# MUC4 – Mucin 4 transcript variant 4, Sus scrofa

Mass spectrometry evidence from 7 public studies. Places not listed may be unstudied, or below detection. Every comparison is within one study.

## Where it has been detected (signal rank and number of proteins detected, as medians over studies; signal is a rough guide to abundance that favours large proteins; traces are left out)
- cecum	no. 2300 of 3500 (1 study)
- proximal colon	no. 2400 of 3500 (1 study)
- anterior pituitary cells	no. 4100 of 6400 (1 study)
- pancreatic ductal organoids	no. 5500 of 8300 (1 study)

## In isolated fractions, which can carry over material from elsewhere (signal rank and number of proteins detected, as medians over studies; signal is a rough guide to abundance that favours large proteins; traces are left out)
- milk, extracellular vesicles	no. 25 of 280 (1 study)
- oviductal fluid, extracellular vesicles	no. 45 of 180 (1 study)
- seminal plasma, extracellular vesicles	no. 200 of 1400 (2 studies)